## NELFB, Negative elongation factor complex member B, Sus scrofa

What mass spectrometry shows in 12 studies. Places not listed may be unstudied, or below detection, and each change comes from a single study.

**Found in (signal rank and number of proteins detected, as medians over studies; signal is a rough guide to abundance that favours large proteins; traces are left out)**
  pancreatic ductal organoids — rank 1500 of 8300 (1 study)
  ileum — rank 1100 of 3300 (1 study)
  cecum — rank 1400 of 3500 (1 study)
  duodenum — rank 1400 of 3500 (1 study)
  granulosa cells — rank 2000 of 3700 (2 studies, 1800 to 2300)
  jejunum — rank 2000 of 3500 (1 study)
  proximal colon — rank 2000 of 3500 (1 study)
  right atrium — rank 2600 of 5200 (1 study)
  anterior pituitary cells — rank 2900 of 6400 (1 study)
  lung — rank 2800 of 6100 (1 study)
  lung — rank 2500 of 4600 (1 study)
  pancreas — rank 3000 of 6500 (2 studies, 2800 to 3200)
  distal colon — rank 2200 of 3200 (1 study)
  endometrium — rank 3000 of 5100 (1 study)
  left atrium — rank 3200 of 5200 (1 study)
  left ventricle — rank 3300 of 5000 (1 study)
  liver — rank 3500 of 5600 (1 study)